## Mus musculus Esr1 (Estrogen receptor)

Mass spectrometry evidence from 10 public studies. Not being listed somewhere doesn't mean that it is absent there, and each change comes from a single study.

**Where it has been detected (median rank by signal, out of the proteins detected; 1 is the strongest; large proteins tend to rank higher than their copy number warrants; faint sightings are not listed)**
Pfa1 cells — no. 1200 of 4100 (1 study)
Pfa1 embryonic fibroblasts — no. 930 of 1900 (1 study)
microglia — no. 4300 of 7400 (1 study)
mammary xenograft tumor (Homo sapiens with Mus musculus) — no. 4500 of 8100 (1 study)
spinal cord macrophages — no. 5600 of 8400 (1 study)

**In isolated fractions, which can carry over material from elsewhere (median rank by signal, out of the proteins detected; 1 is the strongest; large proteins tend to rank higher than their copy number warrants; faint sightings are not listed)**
bone marrow, cytoplasm — no. 1800 of 8000 (1 study)

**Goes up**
high-fat diet vs normal chow diet — liver of mice — 1.5× (n=8)

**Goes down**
germline Ucp1 knockout vs wild type — brown adipose tissue of adult mice — 1.5× (n=8)
Elp3 knockout vs control, both DMSO — mouse EPP2 pancreatic cancer cells with doxycycline-induced Cas9 — 1.6× (n=5)
Ctu1 knockout vs control, both with 50 nM rapamycin — mouse EPP2 pancreatic cancer cells with doxycycline-induced Cas9 — 1.8× (n=5)
Elp3 knockout vs control, both with 50 nM rapamycin — mouse EPP2 pancreatic cancer cells with doxycycline-induced Cas9 — 2× (n=5)
50 nM rapamycin (40 h) vs DMSO in Ctu1 knockout cells — mouse EPP2 pancreatic cancer cells with doxycycline-induced Cas9 — 1.6× (n=5)
hepatocyte Tsc1 knockout with RagA GTP vs wild type — livers of adult female mice after 24 h fasting — 1.6× (n=4)

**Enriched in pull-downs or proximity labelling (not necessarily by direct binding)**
PROX1 pull-down vs control IgG — anti-PROX1 and control IgG chromatin pull-downs from crosslinked nuclear extracts of liver of adult C57BL/6N mice — quantified only in PROX1 (n=4)